# Proteins co-purifying with FLAG-tagged AXL from human HKE3 colorectal cancer cells

FLAG-tagged AXL was expressed in HKE3 cells and pulled down with anti-FLAG beads, then compared with pull-downs from cells carrying an empty vector. HKE3 was derived from the colorectal cancer line HCT116 by disrupting the mutant KRAS G13D allele, so it keeps only low, non-transforming levels of mutant KRAS. AXL is a TAM-family receptor tyrosine kinase that can cross-talk with EGFR signalling.

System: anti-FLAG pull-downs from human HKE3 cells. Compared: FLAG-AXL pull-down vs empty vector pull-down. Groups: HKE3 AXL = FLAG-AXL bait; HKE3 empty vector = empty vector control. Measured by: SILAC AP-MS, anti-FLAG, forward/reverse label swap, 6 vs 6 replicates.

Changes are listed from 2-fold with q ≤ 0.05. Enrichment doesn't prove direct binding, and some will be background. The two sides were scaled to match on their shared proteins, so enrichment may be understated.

Of 426 proteins tested, 32 were enriched.

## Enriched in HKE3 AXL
AXL (Tyrosine-protein kinase receptor UFO) [P30530]: 17x, 6/6 agree; JUP (Junction plakoglobin) [P14923]: 8.6x, 5/5 agree; BANF1 (Barrier-to-autointegration factor) [O75531]: 8.3x, 6/6 agree; BAG2 (BAG family molecular chaperone regulator 2) [O95816]: 8.1x, 6/6 agree; DSP (Desmoplakin) [P15924]: 7.5x, 6/6 agree; HSPB1 (Heat shock protein beta-1) [P04792]: 4.8x, 3/3 agree; PCBP2 (Poly(rC)-binding protein 2) [Q15366]: 3.8x, 6/6 agree; HSPA8 (Heat shock cognate 71 kDa protein) [P11142]: 3.6x, 6/6 agree; PABPC4 (Polyadenylate-binding protein 4) [Q13310]: 3.2x, 6/6 agree; HSPA1A (Heat shock 70 kDa protein 1A/1B) [P08107]: 3.1x, 6/6 agree; DNAJA1 (DnaJ homolog subfamily A member 1) [P31689]: 3.1x, 4/4 agree; HSPA6 (Heat shock 70 kDa protein 6) [P17066]: 3.1x, 6/6 agree; H3C1/H3-3A/H3-4/… (Histone H3.1) [P68431]: 2.9x, 6/6 agree; MRPL38 (Large ribosomal subunit protein mL38) [Q96DV4]: 2.6x, 3/3 agree; MRPS17 (Small ribosomal subunit protein uS17m) [Q9Y2R5]: 2.6x, 6/6 agree.
CDC37 (Hsp90 co-chaperone Cdc37) [Q16543]: 2.5x, 5/5 agree; H2AC18/H2AC20 (Histone H2A type 2-A) [Q6FI13]: 2.5x, 6/6 agree; CTSZ (Cathepsin Z) [Q9UBR2]: 2.5x, 3/3 agree; SLIRP (SRA stem-loop-interacting RNA-binding protein, mitochondrial) [Q9GZT3]: 2.5x, 6/6 agree; H2AC6/H2AC4/H2AC25 (Histone H2A type 1-C) [Q93077]: 2.5x, 5/5 agree; TUSC1/GOSR2 (Tumor suppressor candidate gene 1 protein) [Q2TAM9]: 2.3x, 6/6 agree; H1-4 (Histone H1.4) [P10412]: 2.3x, 2/2 agree; MRPS22 (Small ribosomal subunit protein mS22) [P82650]: 2.3x, 5/5 agree; LRPPRC (Leucine-rich PPR motif-containing protein, mitochondrial) [P42704]: 2.3x, 6/6 agree; EPRS1 (Bifunctional glutamate/proline--tRNA ligase) [P07814]: 2.3x, 5/6 agree; MRPS14 (Small ribosomal subunit protein uS14m) [O60783]: 2.2x, 4/4 agree; HSP90AB1/HSP90AB3P (Heat shock protein HSP 90-beta) [P08238]: 2.2x, 6/6 agree; H1-2/H1-3 (Histone H1.2) [P16403]: 2.2x, 5/6 agree; SREK1IP1 (Protein SREK1IP1) [Q8N9Q2]: 2.1x, 4/4 agree; G3BP2 (Ras GTPase-activating protein-binding protein 2) [Q9UN86]: 2.1x, 6/6 agree.
IGF2BP3 (Insulin-like growth factor 2 mRNA-binding protein 3) [O00425]: 2x, 6/6 agree; SYNCRIP (Heterogeneous nuclear ribonucleoprotein Q) [O60506]: 2x, 6/6 agree.

Beside the bait, the desmosomal proteins junction plakoglobin and desmoplakin are enriched, along with HSP70-family chaperones, BAG2, DNAJA1, HSP90 and the kinase co-chaperone CDC37, which commonly bind overexpressed kinases. Histones and mitochondrial ribosomal proteins among the enriched rows are frequent background in anti-FLAG pull-downs and may not be specific partners.